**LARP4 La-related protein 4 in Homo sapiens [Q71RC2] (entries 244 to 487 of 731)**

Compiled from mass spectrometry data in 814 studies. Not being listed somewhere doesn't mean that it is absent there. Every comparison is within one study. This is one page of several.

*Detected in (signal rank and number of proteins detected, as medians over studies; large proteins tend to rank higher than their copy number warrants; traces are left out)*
  MM.1S cells; #2500 of 6400 (6 studies, 1700 to 3900)
  PNT1A cells; #2300 of 5300 (1 study)
  HK-2 cells (Homo sapiens with Severe acute respiratory syndrome coronavirus 2); #2100 of 4300 (1 study)
  neural stem cells; #2900 of 8400 (2 studies, 2700 to 3000)
  urothelial cells (Homo sapiens with BK polyomavirus); #2700 of 7500 (1 study)
  H1688 cells; #1500 of 2200 (1 study)
  SET-2 cells; #2400 of 5900 (1 study)
  osteoblasts; #2700 of 7100 (1 study)
  HepG2 cells; #2500 of 6200 (19 studies, middle half 2100 to 3100)
  HUVEC; #2600 of 6500 (5 studies, 1900 to 3600)
  tumor pericytes; #2400 of 5600 (1 study)
  HSC-6 cells; #1800 of 3200 (1 study)
  primary hepatocytes; #2400 of 5400 (2 studies, 2000 to 2700)
  OVCAR-8 cells; #2600 of 6300 (2 studies, 2100 to 3000)
  KG-1a cells; #2500 of 6000 (1 study)
  liver spheroids; #2500 of 5900 (1 study)
  LS174T cells; #2200 of 4700 (2 studies, 2000 to 2500)
  urothelial tumor cells; #2000 of 3700 (1 study)
  NALM-6 cells; #2900 of 8100 (1 study)
  H226 cells; #1800 of 3100 (1 study)
  HPAC cells; #2100 of 4300 (2 studies, 1700 to 2600)
  urothelial cells; #2800 of 7500 (1 study)
  HEL92.1.7 cells; #2500 of 5800 (1 study)
  DLD-1 cells; #2100 of 4200 (8 studies, middle half 1800 to 2500)
  RPTEC/TERT1 cells; #2100 of 4000 (1 study)
  SNU-423 cells; #2700 of 6600 (1 study)
  C3A cells; #1900 of 3400 (1 study)
  brain microvascular endothelial cells; #2300 of 5100 (4 studies, 2200 to 2800)
  H1944 cells; #1700 of 2700 (1 study)
  hepatocytes; #2200 of 4300 (4 studies, 1800 to 2700)
  RPE1 cells; #2200 of 4600 (3 studies, 1900 to 2900)
  neural progenitor cells; #2900 of 7500 (2 studies, 2800 to 2900)
  colorectal cancer organoids; #2600 of 6200 (3 studies, 1000 to 2700)
  Ewing sarcoma xenograft tumors (Homo sapiens with Mus musculus); #2500 of 5600 (1 study)
  U251 cells; #2500 of 5400 (3 studies, 1600 to 3000)
  SCC-25 cells; #1900 of 3300 (1 study)
  kidney tubular epithelial cells; #3200 of 9200 (1 study)
  SH-SY5Y cells; #2900 of 7500 (11 studies, middle half 2600 to 3400)
  HEK293T cells (Homo sapiens with Severe acute respiratory syndrome coronavirus 2); #2400 of 5200 (1 study)
  Huh7 xenograft tumor (Homo sapiens with Mus musculus); #2200 of 4400 (1 study)
  bronchial epithelial cells (Homo sapiens with Severe acute respiratory syndrome-related coronavirus); #2500 of 5400 (1 study)
  MRC-5 cells; #2300 of 4700 (2 studies)
  SNU-387 cells; #2700 of 6300 (2 studies, 2200 to 3200)
  DAOY cells; #2600 of 5900 (2 studies, 2500 to 2800)
  cultured cancer cells; #3100 of 8300 (1 study)
  iPSC-derived cardiomyocyte differentiation culture; #2200 of 4400 (1 study)
  Hs 578T cells; #2600 of 5600 (2 studies, 1600 to 3500)
  SK-N-BE(2)-C cells; #2300 of 4700 (1 study)
  SK-OV-3 cells; #2300 of 4400 (2 studies, 1700 to 2800)
  kidney endothelial cells; #3200 of 8500 (1 study)
  iPSC-derived astrocytes (Homo sapiens with JC polyomavirus); #3000 of 7600 (1 study)
  lung; #3200 of 8800 (3 studies, 3000 to 5700)
  HFFF-TERT fibroblasts (Homo sapiens with human cytomegalovirus); #2600 of 5800 (1 study)
  prostate cancer cells; #3200 of 8400 (2 studies, 1800 to 4500)
  bronchial epithelial cells (Homo sapiens with Severe acute respiratory syndrome coronavirus 2); #2500 of 5400 (1 study)
  HMEC-1 cells; #2000 of 3300 (1 study)
  PL45 cells; #1700 of 2500 (1 study)
  fibroblasts (Homo sapiens with human cytomegalovirus); #2800 of 6600 (1 study)
  astrocytes (Homo sapiens with Severe acute respiratory syndrome coronavirus 2); #2600 of 5600 (1 study)
  CHME3 cells; #2100 of 3800 (1 study)
  SK-N-BE(2) cells; #2800 of 6600 (2 studies, 2800 to 2900)
  gingival fibroblasts (Homo sapiens with Human alphaherpesvirus 1); #2500 of 5200 (1 study)
  U1 cells (Homo sapiens with Human immunodeficiency virus 1); #2800 of 6400 (1 study)
  K029A cells; #2900 of 6600 (1 study)
  HFF-1 cells (Homo sapiens with Human betaherpesvirus 5); #2500 of 5100 (1 study)
  iPSC-derived neurons; #3000 of 7500 (4 studies, 2400 to 5300)
  N/TERT-1 keratinocytes; #2900 of 6900 (1 study)
  Calu-3 cells; #3000 of 7400 (2 studies, 2700 to 3400)
  astrocytes (Homo sapiens with Human immunodeficiency virus 1 with Severe acute respiratory syndrome coronavirus 2); #2600 of 5600 (1 study)
  lung endothelial cells; #3300 of 8500 (1 study)
  EBC-1 cells; #2500 of 5000 (2 studies, 1900 to 3100)
  H9 embryonic stem cells; #2400 of 4600 (1 study)
  RS4;11 cells; #2700 of 5800 (1 study)
  H441 cells; #3100 of 7600 (3 studies, 2000 to 4600)
  keratinocytes; #2300 of 4200 (4 studies, 2200 to 2500)
  HK-2 cells; #2400 of 4600 (2 studies, 2400 to 2500)
  HL-60 cells; #2700 of 5800 (2 studies, 2300 to 3100)
  CD4+ T cells; #3100 of 7700 (2 studies, 2000 to 4300)
  ovarian clear cell carcinoma cells; #2800 of 6100 (1 study)
  CCRF-CEM cells; #2200 of 3600 (1 study)
  HFF-1 cells; #2500 of 4700 (4 studies, 1100 to 3900)
  GAMG cells; #3000 of 7000 (2 studies, 2400 to 3600)
  cardiac endothelial cells; #3300 of 8400 (1 study)
  BT40 cells; #2500 of 4600 (1 study)
  A431/CCKBR cells; #2100 of 3500 (1 study)
  DKFZ-BT40 cells; #2700 of 5600 (1 study)
  92-1 cells; #2000 of 2900 (1 study)
  OE33 cells; #2500 of 4600 (2 studies, 2000 to 2900)
  mammary epithelial and breast cancer cell lines; #2400 of 4300 (1 study)
  KM12L4a cells; #2700 of 5600 (1 study)
  renal proximal tubular epithelial cells (Homo sapiens with BK polyomavirus); #3200 of 7500 (1 study)
  QH cells; #2200 of 3500 (1 study)
  blood outgrowth endothelial cells; #3300 of 8300 (1 study)
  MOLM-13 cells; #3200 of 7600 (2 studies, 2300 to 4100)
  LX-2 cells; #3100 of 7300 (2 studies, 2200 to 4000)
  PLB-985 cells; #2800 of 5900 (1 study)
  MO3.13 cells; #2100 of 3200 (1 study)
  neuroblastoma cells; #2300 of 3800 (1 study)
  NLF cells; #2200 of 3600 (1 study)
  MOLT-16 cells; #2100 of 3400 (1 study)
  Kasumi-1 cells; #2500 of 4500 (3 studies, 2100 to 3000)
  SEM cells; #3400 of 8100 (1 study)
  P12-ICHIKAWA cells; #2200 of 3300 (1 study)
  Capan-2 cells; #2300 of 3700 (2 studies, 1600 to 2900)
  DKFZ-BT66 cells; #2800 of 5700 (1 study)
  liver endothelial cells; #3500 of 8400 (1 study)
  renal proximal tubular epithelial cells; #3300 of 7500 (1 study)
  143B cells; #2500 of 4500 (1 study)
  BxPC-3 cells; #2200 of 3400 (2 studies)
  iPSC-derived astrocytes; #3100 of 6800 (4 studies, 3000 to 4400)
  melanoma cells; #3300 of 7400 (1 study)
  PL-21 cells; #2900 of 5700 (1 study)
  NCI-H838 cells; #2100 of 3100 (1 study)
  AGS cells; #2800 of 5300 (3 studies, 2600 to 3500)
  ECRF24 cells; #2200 of 3300 (1 study)
  liver; #2800 of 5300 (7 studies, 2000 to 4800)
  hepatocyte spheroids; #2200 of 3200 (3 studies, 2100 to 2400)
  bronchial epithelial cells; #2800 of 5500 (1 study)
  bone marrow plasma cells; #3000 of 5900 (1 study)
  THP-1 cells; #3000 of 6100 (7 studies, 2500 to 3200)
  astrocytes; #2900 of 5600 (1 study)
  umbilical vein endothelial cells; #3000 of 5900 (3 studies, 2000 to 3300)
  stem cell-derived cerebral organoids; #2900 of 5600 (1 study)
  cancer-associated fibroblasts; #3200 of 6700 (2 studies, 2700 to 3700)
  U937 cells; #2800 of 5400 (6 studies, 1400 to 3300)
  SU.86.86 cells; #3500 of 7900 (1 study)
  Calu-3 cells (Homo sapiens with Severe acute respiratory syndrome coronavirus 2); #3400 of 7400 (3 studies, 3000 to 3600)
  TT cells; #3500 of 8100 (1 study)
  A673 cells; #3000 of 5900 (2 studies, 2500 to 3500)
  MM6 cells; #3000 of 5900 (1 study)
  OCI-AML3 cells; #2600 of 4500 (2 studies, 1900 to 3400)
  SW48 cells; #2300 of 3400 (1 study)
  OCI-AML2 cells; #2900 of 5200 (2 studies, 2700 to 3100)
  HPAF-II cells; #2800 of 4900 (1 study)
  iPSC-derived myoblasts; #3000 of 5700 (1 study)
  A1847 cells; #2700 of 4400 (1 study)
  MV4-11 cells; #3100 of 6000 (5 studies, 2400 to 3800)
  coronary artery endothelial cells; #2800 of 4800 (2 studies, 2200 to 3400)
  dermal fibroblasts; #3100 of 5900 (5 studies, 2000 to 4800)
  blastocyst; #3100 of 5800 (1 study)
  ML-2 cells; #3100 of 5800 (1 study)
  NCI-H292 cells; #3100 of 6000 (1 study)
  lentoid bodies; #3800 of 8700 (1 study)
  Mono-Mac-6 cells; #3100 of 6000 (1 study)
  HLE-B3 cells; #2800 of 4600 (1 study)
  WM239A cells; #3400 of 7200 (1 study)
  mesangial cells; #3400 of 6800 (1 study)
  breast tumor; #3100 of 5700 (2 studies, 2200 to 4000)
  activated CD4+ T cells; #2400 of 3400 (1 study)
  NCI-H2030 cells; #3100 of 5600 (2 studies)
  nasal epithelium ALI culture (Homo sapiens with Severe acute respiratory syndrome coronavirus 2); #2700 of 4300 (1 study)
  dental pulp stem cells; #2700 of 4400 (1 study)
  colon organoids; #3600 of 7500 (1 study)
  OECM-1 cells; #3400 of 6700 (1 study)
  NIH:OVCAR-3 cells; #2900 of 4900 (1 study)
  retinal pigment epithelium; #3500 of 7100 (1 study)
  iPSC-derived midbrain progenitor cells; #3400 of 6700 (1 study)
  OCI-AML5 cells; #3200 of 5900 (1 study)
  metastatic pancreatic ductal adenocarcinoma tumor; #3500 of 7000 (1 study)
  cerebral organoids; #3100 of 5400 (3 studies, 820 to 3400)
  tumor; #3300 of 6200 (1 study)
  endothelial colony forming cells; #3800 of 8300 (1 study)
  HMy2.C1R cells; #3700 of 7700 (1 study)
  skin fibroblasts; #3500 of 6800 (2 studies, 2600 to 4300)
  AsPC-1 cells; #3500 of 6700 (1 study)
  KGN cells; #2800 of 4200 (2 studies, 2400 to 3200)
  NBL-S cells; #2700 of 3900 (1 study)
  pericytes (Homo sapiens with Severe acute respiratory syndrome coronavirus 2); #3500 of 6500 (1 study)
  dermal lymphatic endothelial cells; #2900 of 4600 (1 study)
  AML cells; #3400 of 6200 (2 studies, 3200 to 3500)
  VCaP cells; #3400 of 6300 (2 studies, 3400 to 3500)
  colon goblet cells; #3600 of 6800 (1 study)
  HepAD38 cells; #2900 of 4400 (1 study)
  lung microvascular endothelial cells; #2900 of 4600 (1 study)
  JeKo-1 cells; #3200 of 5500 (1 study)
  OKF6/TERT1 cells; #2800 of 4100 (1 study)
  nasal epithelium ALI culture; #2900 of 4300 (1 study)
  Merkel cell carcinoma xenograft tumor (Homo sapiens with Mus musculus); #4500 of 11000 (1 study)
  THP-1 macrophages; #3300 of 5500 (2 studies, 3000 to 3500)
  microglia; #3700 of 7200 (1 study)
  pericytes (Homo sapiens with Human immunodeficiency virus 1 with Severe acute respiratory syndrome coronavirus 2); #3600 of 6500 (1 study)
  organotypic epidermis; #3700 of 6700 (1 study)
  bone marrow mesenchymal stromal cells; #3500 of 5800 (1 study)
  OPM-2 cells; #4100 of 8100 (1 study)
  choroid plexus organoids; #3600 of 6300 (1 study)
  EOL-1 cells; #3500 of 5900 (1 study)
  NCI-H660 cells; #4400 of 9500 (1 study)
  prostate cancer organoids; #3800 of 7100 (1 study)
  skin organoid epidermis; #3900 of 7100 (1 study)
  hepatic stellate cells; #3700 of 6400 (1 study)
  MEG-01 cells; #4000 of 7300 (2 studies, 3200 to 4800)
  HFFF2 cells (Homo sapiens with Human betaherpesvirus 5); #3900 of 6800 (1 study)
  LP-1 cells; #4200 of 8100 (1 study)
  ES-2 cells; #3300 of 4800 (1 study)
  lung tumor; #3900 of 6800 (2 studies)
  pancreatic neuroendocrine neoplasm; #4000 of 7000 (1 study)
  valve interstitial cells; #4200 of 7600 (1 study)
  SCaBER cells; #3500 of 5400 (1 study)
  exocrine pancreas; #4000 of 6700 (1 study)
  head and neck squamous cell carcinoma tumor; #4600 of 9200 (1 study)
  breast; #3700 of 5900 (1 study)
  iPSC-derived cardiac cells; #4000 of 6800 (1 study)
  pericytes; #3900 of 6500 (1 study)
  LPS141 cells; #4000 of 6600 (1 study)
  iPSC-derived microglia; #4000 of 6500 (1 study)
  IGROV1 cells; #3600 of 5200 (1 study)
  cervical squamous cell carcinoma cells; #4000 of 6300 (1 study)
  ME-1 cells; #3800 of 5800 (1 study)
  differentiated neural progenitor cells; #3800 of 5900 (1 study)
  colorectal tumor; #5000 of 10000 (1 study)
  2-cell embryo; #3900 of 6100 (1 study)
  pancreatic islets; #4200 of 6900 (1 study)
  COR-L24 cells; #4700 of 8500 (1 study)
  synovial fibroblasts; #3900 of 6000 (1 study)
  liver sinusoidal endothelial cells; #4200 of 6800 (1 study)
  iPSC-derived neural cells; #4600 of 8300 (1 study)
  cardiac organoids; #4200 of 6600 (1 study)
  testis; #4000 of 5700 (1 study)
  iPSC-derived macrophages; #4500 of 7200 (2 studies, 3200 to 5900)
  SKM-1 cells; #4100 of 6000 (1 study)
  intestinal organoid monolayers (Homo sapiens with microbial community); #4300 of 6300 (1 study)
  transplanted colon organoids; #4500 of 6700 (1 study)
  TEX cells; #4700 of 6800 (1 study)
  placenta barrier model; #4800 of 7000 (1 study)
  ovarian tumor; #5200 of 8100 (2 studies, 4800 to 5600)
  Mast97 cells; #5400 of 8700 (1 study)
  MAST109 cells; #5500 of 8700 (1 study)
  articular chondrocytes; #5000 of 7200 (1 study)
  induced neurons; #5200 of 7600 (3 studies, 3100 to 5400)
  mammary xenograft tumor (Homo sapiens with Mus musculus); #5600 of 8300 (1 study)
  KCNR cells; #6000 of 8700 (1 study)

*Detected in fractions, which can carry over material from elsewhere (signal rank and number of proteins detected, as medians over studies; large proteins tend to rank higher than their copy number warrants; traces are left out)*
  HEK293F cells, sucrose cushion pellet; #310 of 2000 (1 study)
  HEK293T cells, microsomes; #620 of 6400 (1 study)
  mammary epithelial cells, ribosomes; #250 of 880 (1 study)
  Huh7 cells, polysomes; #270 of 990 (1 study)
  Huh7 cells, polysomes (Homo sapiens with Poliovirus); #270 of 990 (1 study)
  naive pluripotent stem cells, chromatin; #710 of 5600 (1 study)
  fibroblasts, organelles (Homo sapiens with Murine respirovirus); #840 of 6700 (1 study)
  HepG2 cells, mitochondria; #460 of 1700 (1 study)
  HEK293 cells, polysome fractions 11-20; #540 of 2300 (1 study)
  U2OS cells, microtubule-enriched residue; #630 of 2800 (1 study)
  fibroblasts, organelles; #980 of 6700 (1 study)
  Huh7 cells, cytoplasm; #910 of 5700 (1 study)
  PC-3 cells, membranes; #900 of 4600 (1 study)